ERP5, Erp5p in Candida albicans

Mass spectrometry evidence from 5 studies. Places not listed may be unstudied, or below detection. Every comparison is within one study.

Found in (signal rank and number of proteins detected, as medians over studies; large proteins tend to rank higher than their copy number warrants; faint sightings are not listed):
* cultured cells [#940 of 3600 (3 studies, 440 to 1900)]
* bone marrow-derived macrophages (Mus musculus with Candida albicans) [#2600 of 9300 (1 study)]

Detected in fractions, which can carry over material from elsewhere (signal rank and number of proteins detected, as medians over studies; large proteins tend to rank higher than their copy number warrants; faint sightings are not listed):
* cultured cells, mitochondria [#520 of 2000 (1 study)]